## C2orf69, Mitochondrial protein C2orf69, Homo sapiens

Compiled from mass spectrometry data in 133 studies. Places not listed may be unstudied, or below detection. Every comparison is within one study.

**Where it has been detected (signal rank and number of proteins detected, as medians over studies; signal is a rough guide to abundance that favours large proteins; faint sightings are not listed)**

• NT2-D1 cells | no. 2100 of 5000 (1 study)
• occipital artery | no. 2000 of 4200 (1 study)
• cerebral cortex | no. 2600 of 6100 (2 studies, 1700 to 3500)
• COR-L24 cells | no. 3200 of 8500 (1 study)
• SKOV3-IP1 cells | no. 2800 of 6300 (1 study)
• OV81.2 cells | no. 3100 of 7200 (1 study)
• BLM cells | no. 3500 of 7700 (1 study)
• OV231 cells | no. 3400 of 7200 (1 study)
• Kasumi-1 cells | no. 2600 of 4200 (1 study)
• cortical organoids | no. 3200 of 6100 (1 study)
• adrenal gland | no. 3400 of 6300 (1 study)
• THP-1 cells (Homo sapiens with Semliki Forest virus) | no. 3000 of 4900 (1 study)
• SW1990 cells | no. 3600 of 7000 (1 study)
• OVCAR-8 cells | no. 3500 of 6600 (1 study)
• NCI-H2030 cells | no. 3900 of 7900 (1 study)
• 2-cell embryo | no. 3500 of 6100 (1 study)
• BT-20 cells | no. 4000 of 8100 (1 study)
• iPSC-derived neurons | no. 4000 of 8200 (2 studies, 3800 to 4300)
• PANC-1 cells | no. 4100 of 8400 (3 studies, 3800 to 5300)
• Caco-2 cells (Homo sapiens with Severe acute respiratory syndrome coronavirus 2) | no. 3200 of 4900 (1 study)
• SK-MEL-2 cells | no. 4100 of 8000 (1 study)
• GP2d cells | no. 3800 of 6700 (1 study)
• AML cells | no. 3800 of 6600 (1 study)
• induced pluripotent stem cells | no. 4100 of 7900 (7 studies, 3500 to 4800)
• Ramos cells | no. 3800 of 6600 (1 study)
• A549 cells (Homo sapiens with Influenza B virus) | no. 3500 of 5300 (1 study)
• breast | no. 4100 of 7300 (1 study)
• pancreatic cancer cells | no. 3800 of 6300 (1 study)
• LNCaP cells | no. 4500 of 8800 (1 study)
• MEL202 R625G-DEG cells | no. 4300 of 7900 (1 study)
• HT-1080 cells | no. 4600 of 8900 (1 study)
• SK-MEL-147 cells | no. 4400 of 8000 (1 study)
• cerebral organoids | no. 4200 of 7500 (3 studies, 3500 to 4600)
• THP-1 cells | no. 3800 of 5900 (4 studies, 3600 to 4200)
• PEO1 cells | no. 3900 of 6300 (1 study)
• LS1034 cells | no. 4400 of 7900 (1 study)
• A549 cells (Homo sapiens with Influenza A virus) | no. 3700 of 5600 (1 study)
• MIA PaCa-2 cells | no. 3900 of 6100 (4 studies, 2200 to 4800)
• HCT116 cells | no. 4400 of 7600 (10 studies, middle half 3500 to 5000)
• brain | no. 4000 of 6300 (1 study)
• Huh7 cells | no. 4700 of 8600 (2 studies, 3400 to 6000)
• NCI-H1975 cells | no. 4600 of 7900 (1 study)
• white matter | no. 4300 of 6900 (1 study)
• HEK293T cells | no. 4600 of 7800 (6 studies, 3000 to 6400)
• NCI-H929 cells | no. 4800 of 8500 (1 study)
• prefrontal cortex | no. 4800 of 8500 (1 study)
• kidney tubular epithelial cells | no. 5100 of 9200 (1 study)
• MCF7 cells | no. 4600 of 7600 (4 studies, 3100 to 5000)
• NCI-H660 cells | no. 5200 of 9500 (1 study)
• K562 cells | no. 4600 of 7500 (1 study)
• U2OS cells | no. 4700 of 7500 (6 studies, 2700 to 6000)
• SW480 cells | no. 4800 of 7900 (5 studies, 4100 to 5400)
• 1321N1 cells | no. 5700 of 11000 (1 study)
• A549 cells | no. 4600 of 7200 (3 studies, 4000 to 6000)
• PC-3 cells | no. 5200 of 9000 (1 study)
• LPS141 cells | no. 5000 of 8200 (1 study)
• HepG2 cells | no. 5000 of 8200 (5 studies, 1100 to 6100)
• cancer cell lines | no. 4700 of 7300 (1 study)
• iPSC-derived neuronal cells | no. 4800 of 7600 (1 study)
• mesenchymal stem cells | no. 4800 of 7500 (1 study)
• LS180 cells | no. 5800 of 11000 (1 study)
• lymphoma cell lines | no. 5400 of 9100 (1 study)
• MEG-01 cells | no. 4900 of 7400 (1 study)
• BT-549 cells | no. 4900 of 7500 (1 study)
• bone marrow mesenchymal stem cells | no. 4800 of 7100 (1 study)
• osteoblasts | no. 4800 of 7100 (1 study)
• giant cell tumor of bone cells | no. 4800 of 7000 (1 study)
• osteosarcoma cells | no. 4900 of 7100 (1 study)
• IMR-90 cells | no. 5000 of 7500 (1 study)
• SNU-C5 cells (Homo sapiens with Escherichia coli) | no. 5500 of 9100 (1 study)
• medulloblastoma | no. 4900 of 7200 (1 study)
• embryoid bodies | no. 4900 of 7200 (1 study)
• HMC3 cells | no. 5300 of 8200 (1 study)
• HEK293 cells | no. 5400 of 8700 (5 studies, 1800 to 6300)
• SH-SY5Y cells | no. 5600 of 9000 (2 studies, 5000 to 6100)
• SNU-C5 cells | no. 5200 of 8000 (1 study)
• HFFF-TERT fibroblasts (Homo sapiens with Human betaherpesvirus 5) | no. 5200 of 7800 (1 study)
• MM.1S cells | no. 5100 of 7600 (2 studies, 4600 to 5700)
• SW620 cells | no. 5200 of 7900 (1 study)
• A431 cells | no. 5300 of 7900 (1 study)
• colon organoids | no. 5200 of 7500 (1 study)
• H441 cells | no. 5200 of 7600 (1 study)
• SK-MEL-28 cells | no. 6300 of 11000 (1 study)
• embryonic stem cells | no. 5700 of 8900 (3 studies, 3600 to 6200)
• trophectoderm-like cells | no. 5700 of 8600 (1 study)
• MV4-11 cells | no. 5600 of 8400 (2 studies, 4900 to 6300)
• Jurkat cells | no. 5400 of 7700 (3 studies, 4400 to 6100)
• MDA-MB-468 cells | no. 6400 of 11000 (1 study)
• DLD-1 cells | no. 6000 of 9300 (2 studies, 5500 to 6400)
• OPM-2 cells | no. 5600 of 8100 (1 study)
• LP-1 cells | no. 5700 of 8100 (1 study)
• SW1463 cells | no. 5900 of 8600 (1 study)
• T-REx-293 cells | no. 6200 of 8900 (1 study)
• PSN1 cells | no. 6200 of 8900 (1 study)
• MDA-MB-231 cells | no. 6400 of 9400 (3 studies, 6100 to 6600)
• iPSC-derived cardiomyocytes | no. 7300 of 11000 (1 study)

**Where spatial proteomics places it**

• cytosol (UniProt gives mitochondrion) | U2OS cells, HEK293 cells, SGBS preadipocytes
• mitochondrion | U2OS cells, SGBS adipocytes

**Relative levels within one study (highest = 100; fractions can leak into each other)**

• BT-20 cells 100, HCC38 cells 88, MDA-MB-157 cells 81, HCC1143 cells 74, down to T47D cells 54
• SH-4 cells 100, SK-MEL-1 cells 18, RPMI-7951 cells 15, G-361 cells 11, down to A375 cells 5
• COR-L24 cells 100, KYSE-270 cells 4, TT cells 3
• BLM cells 100, NCI-H2030 cells 82, SK-MEL-2 cells 75, MCF7 cells 66, down to A431 cells 38

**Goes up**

• human cerebral organoids derived from stem cells | day 120 vs day 0 of differentiation | 2.7x (n=4)
• human HMC3 microglial cells | narciclasine (24 h) vs DMSO | 1.7x (n=3)
• human HMC3 microglial cells | Torin2 (24 h) vs DMSO | 1.7x (n=3)
• human hiPSC-derived Ngn2-induced neurons vs human hiPSCs | Ngn2-induced neurons (18 days) vs hiPSCs | 2.1x (n=2)
• H9 human embryonic stem cells differentiating into induced neurons by NGN2 induction | day 1 vs day 0 of neuronal differentiation | 1.5x (n=2)
• H9 human embryonic stem cells differentiating into induced neurons by NGN2 induction | day 4 vs day 0 of neuronal differentiation | 1.3x (n=2)
• human induced pluripotent stem cells 201B7 vs human dermal fibroblasts HDF1388 in culture | iPSC 201B7 vs parental dermal fibroblasts | 1.7x (n=3)
• human PC3 prostate cancer cells vs human RWPE-1 benign prostate epithelial cells | PC3 prostate cancer cells vs benign RWPE-1 cells, both in MEM | 1.5x (n=3)
• human RC-K8 lymphoma cell clones | ZNF217 knockout vs wild type | 1.6x (n=4)
• culture supernatant of human THP-1 cells | TNF plus cycloheximide (24 h) vs before treatment | 1.7x (n=4)

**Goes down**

• migrasomes purified from human 786-O renal carcinoma cells | ITM2B knockdown vs control | 1.5x (n=3)
• human HCCLM3 hepatocellular carcinoma cells | TGFB1 (10 ng/mL, 48 h) vs untreated | 3x (n=3)
• human Flp-In T-REx HEK293 cells inducibly expressing V5-FLAG-tagged GCase or empty vector | E326K GCase overexpression vs empty vector | 1.4x (n=2)
• proliferative early-passage human IMR90 lung fibroblasts | Inflachromene (5 days) vs untreated | 1.5x (n=3)
• proliferative early-passage human IMR90 lung fibroblasts | serum starvation (0.01% FBS, 1 day) vs complete medium | 1.6x (n=3)
• human induced pluripotent stem cells differentiated into keratinocytes in culture | day 17 of differentiation vs day 0 | 1.7x (n=5)
• human Ff-I01 iPSCs differentiated into hepatocyte-like cells in 2D culture | day 4 of differentiation vs day 0 iPSCs | 1.5x (n=2)
• human Ff-I01 iPSCs differentiated into hepatocyte-like cells in 2D culture | day 7 of differentiation vs day 0 iPSCs | 1.8x (n=3)
• human Ff-I01 iPSCs differentiated into hepatocyte-like cells in 2D culture | day 9 of differentiation vs day 0 iPSCs | 1.9x (n=3)
• human Ff-I01 iPSCs differentiated into hepatocyte-like cells in 2D culture | day 11 of differentiation vs day 0 iPSCs | 1.5x (n=3)
• human Ff-I01 iPSCs differentiated into hepatocyte-like cells in 2D culture | day 13 of differentiation vs day 0 iPSCs | 1.6x (n=3)
• human MCF7 breast cancer cells | long-term estrogen-deprived (LTED) vs parental, both serum-starved and unstimulated | 1.9x (n=3)
• human MCF7 breast cancer cells | long-term estrogen deprivation vs parental regular medium | 1.6x (n=3)
• human MDA-MB-231 breast cancer cells | palbociclib (7 days) vs DMSO, in serum-containing medium | 1.5x (n=2)
• human MDA-MB-231 breast cancer cells | palbociclib (7 days) vs DMSO, serum-free medium for the last 24 h | 1.4x (n=3)
• pancreatic cells differentiated in vitro from human embryonic stem cell line HUES8 | day 59 duct-like organoids vs day 13 pancreatic progenitors | 1.5x (n=3)
• human SH-SY5Y neuroblastoma cells | differentiation for 10 days vs undifferentiated, wild type | 1.9x (n=3)
• human SKOV3-IP1 ovarian cancer cells | 500 nM decitabine vs untreated | 2.8x (n=3)

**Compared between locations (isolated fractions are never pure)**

• Homo sapiens | hiPS cells vs HEK293 cells, both carrying inducible KRAB-dCas9 | 3.4x higher (n=3)